Title: Eukaryotic translation initiation factor 3 subunit K (EIF3K), Equus caballus

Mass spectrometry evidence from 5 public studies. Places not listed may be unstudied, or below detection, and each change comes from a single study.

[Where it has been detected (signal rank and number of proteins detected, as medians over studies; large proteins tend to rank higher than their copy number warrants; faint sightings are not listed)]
  superficial digital flexor tendon  rank 940 of 4600 (1 study)
  common digital extensor tendon  rank 1000 of 3800 (1 study)
  deep digital flexor tendon  rank 1100 of 3900 (1 study)
  myofibroblasts  rank 1200 of 3200 (1 study)
  articular cartilage  rank 1300 of 3000 (1 study)
  endometrium  rank 1200 of 2000 (1 study)
  right ventricle  rank 2400 of 4600 (1 study)
  left atrium  rank 2400 of 4500 (1 study)
  right atrium  rank 2700 of 4800 (1 study)
  left ventricle  rank 2600 of 4500 (1 study)